Indole-6-carboxaldehyde

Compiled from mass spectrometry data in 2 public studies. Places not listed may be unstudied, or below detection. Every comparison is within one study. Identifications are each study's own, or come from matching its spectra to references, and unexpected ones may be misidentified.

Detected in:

• urine (Homo sapiens)  1 study
• cecal contents (Mus musculus)  1 study
• cecal contents (Mus musculus with Eggerthella lenta)  1 study
• large intestine contents (Mus musculus)  1 study
• large intestine contents (Mus musculus with Eggerthella lenta)  1 study
• small intestine contents (Mus musculus)  1 study
• small intestine contents (Mus musculus with Eggerthella lenta)  1 study